**Histone promoter control protein 2 (HPC2), Saccharomyces cerevisiae [Q01448]**

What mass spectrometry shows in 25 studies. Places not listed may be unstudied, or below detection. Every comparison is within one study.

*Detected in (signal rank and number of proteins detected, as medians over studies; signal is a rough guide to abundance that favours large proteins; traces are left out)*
meiotic cells; rank 1100 of 2600 (1 study)
cultured cells; rank 2500 of 4000 (13 studies, middle half 2100 to 2700)

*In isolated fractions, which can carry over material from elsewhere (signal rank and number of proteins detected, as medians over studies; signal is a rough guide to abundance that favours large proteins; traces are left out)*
cultured cells, chromatin; rank 940 of 4300 (2 studies, 840 to 1000)

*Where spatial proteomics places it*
nucleus; yeast cells

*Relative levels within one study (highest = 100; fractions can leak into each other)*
fractions of cultured cells: 30 kDa filter retentate 100, 50 kDa filter retentate 52, 100 kDa filter retentate 21

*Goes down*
Zeocin vs untreated, in wild-type cells, in chromatin fraction of alpha-factor G1-arrested Saccharomyces cerevisiae cells: 2x (n=3)
Hsf1 depletion with Msn2/Msn4 deletion vs wild type, at 37 °C for 60 min, in Saccharomyces cerevisiae cells: 2.1x (n=3)

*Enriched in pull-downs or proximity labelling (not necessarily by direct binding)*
Pwp2-GFP pull-down vs GFP alone, both with b2-DHFR clogger induced, in GFP-Trap pull-downs from baker's yeast cells: quantified only in Pwp2 clogger (n=4)
Tpk1-TurboID pull-down vs wild type without TurboID, in streptavidin pull-downs from Saccharomyces cerevisiae cells: 5.4x (n=2)
Tpk2-TurboID pull-down vs wild type without TurboID, in streptavidin pull-downs from Saccharomyces cerevisiae cells: 6.7x (n=2)

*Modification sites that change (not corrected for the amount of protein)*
S128 phosphorylation (Q01448): PKA inhibitor vs untreated, in exponential growth, in Saccharomyces cerevisiae cells grown in SD medium: 18x higher (n=3)
S128 phosphorylation (Q01448): 8 days of starvation vs exponential growth, both untreated, in Saccharomyces cerevisiae cells grown in SD medium: 5.1x higher (n=3)
S128 phosphorylation (Q01448): nitrogen starvation vs exponential growth, wild type, in Saccharomyces cerevisiae wild-type cells grown in synthetic dextrose complete medium: 1.8x higher (n=6)
S229 and/or T231 phosphorylation (Q01448): Ppz1 overexpression vs wild type, 240 min in galactose, in Saccharomyces cerevisiae BY4741 and GAL1-PPZ1 strain cells grown on raffinose and shifted to galactose: 4.4x higher (n=4)
S229 and/or T231 phosphorylation (Q01448): nitrogen starvation vs exponential growth, wild type, in Saccharomyces cerevisiae wild-type cells grown in synthetic dextrose complete medium: 5.5x higher (n=6)
S265 phosphorylation (Q01448): rapamycin for 1 h vs untreated, in npr1 deletion cells, in Saccharomyces cerevisiae cells grown in synthetic dextrose complete medium: 1.9x higher (n=3)
S265 phosphorylation (Q01448): nitrogen starvation vs exponential growth, wild type, in Saccharomyces cerevisiae wild-type cells grown in synthetic dextrose complete medium: 2.4x higher (n=6)
S307 phosphorylation (Q01448): heat shock vs exponential growth, both untreated, in Saccharomyces cerevisiae cells grown in SD medium: 4.1x lower (n=3)
S307 phosphorylation (Q01448): nitrogen starvation vs exponential growth, wild type, in Saccharomyces cerevisiae wild-type cells grown in synthetic dextrose complete medium: 2.8x lower (n=6)
S308 phosphorylation (Q01448): nitrogen starvation vs exponential growth, wild type, in Saccharomyces cerevisiae wild-type cells grown in synthetic dextrose complete medium: 2.1x lower (n=6)
S332 phosphorylation (Q01448): starvation vs exponential growth, in Saccharomyces cerevisiae BY4741 cells: 2.3x higher (n=2)
S388 phosphorylation (Q01448): nocodazole mitotic arrest (90 min) vs early S-phase (30 min) after release from G1, in W303 Saccharomyces cerevisiae cells synchronized in G1 with alpha factor and released: 2.7x lower (n=3)
S388 phosphorylation (Q01448): nitrogen starvation vs exponential growth, wild type, in Saccharomyces cerevisiae wild-type cells grown in synthetic dextrose complete medium: 2.9x lower (n=6)
S47 phosphorylation (Q01448): 8 days of starvation vs exponential growth, both untreated, in Saccharomyces cerevisiae cells grown in SD medium: 8.6x lower (n=3)
S47 phosphorylation (Q01448): starvation vs exponential growth, in Saccharomyces cerevisiae BY4741 cells: 3.5x lower (n=2)
S83 phosphorylation (Q01448): nitrogen starvation vs exponential growth, wild type, in Saccharomyces cerevisiae wild-type cells grown in synthetic dextrose complete medium: 2.2x higher (n=6)
T255 phosphorylation (Q01448): 8 days of starvation vs exponential growth, both untreated, in Saccharomyces cerevisiae cells grown in SD medium: quantified only in day 8 untreated (n=3)
T433 phosphorylation (Q01448): rapamycin for 1 h vs untreated, in npr1 deletion cells, in Saccharomyces cerevisiae cells grown in synthetic dextrose complete medium: 4.6x higher (n=3)
T433 phosphorylation (Q01448): nitrogen starvation vs exponential growth, wild type, in Saccharomyces cerevisiae wild-type cells grown in synthetic dextrose complete medium: 4.9x higher (n=6)